Glu-Lys

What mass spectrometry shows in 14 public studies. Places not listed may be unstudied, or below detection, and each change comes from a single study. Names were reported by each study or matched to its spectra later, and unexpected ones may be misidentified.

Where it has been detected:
- A549 cells (Homo sapiens) | 2 studies
- head (Drosophila melanogaster) | 1 study
- jejunum lumen (Homo sapiens) | 1 study
- feces (Homo sapiens) | 1 study
- intestinal lumen (Homo sapiens) | 1 study
- stool (Homo sapiens) | 1 study
- thyroid (Homo sapiens) | 1 study
- A549 cells (Homo sapiens with Rickettsia parkeri) | 1 study
- blood plasma (Homo sapiens) | 1 study
- urine (Homo sapiens) | 1 study
- blood plasma (Mus musculus) | 1 study
- cecal contents (Mus musculus) | 1 study
- cecal contents (Mus musculus with Eggerthella lenta) | 1 study
- large intestine contents (Mus musculus) | 1 study
- large intestine contents (Mus musculus with Eggerthella lenta) | 1 study
- small intestine contents (Mus musculus) | 1 study
- small intestine contents (Mus musculus with Eggerthella lenta) | 1 study
- blood serum (Mus musculus) | 1 study
- feces (Mus musculus) | 1 study

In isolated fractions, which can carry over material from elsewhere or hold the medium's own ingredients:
- HT-29 cells, culture medium (Homo sapiens) | 1 study
- Caco-2 cells, culture medium (Homo sapiens) | 1 study
- cultured cells, culture medium (Veillonella parvula) | 1 study

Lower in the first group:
- A-485 vs DMSO, both with doxycycline [human A549 lung cancer cells with doxycycline-inducible NRF2 shRNA and luciferase control]: 1.6-fold (n=4)
- age 2 months vs birth [feces of infants and young children]: 2.8-fold (n=40)
- age 24 months vs birth [feces of infants and young children]: 11-fold (n=40)
- specific pathogen free microbiota vs germ-free [feces of adult male C57BL/6 mice]: 2.2-fold (n=6)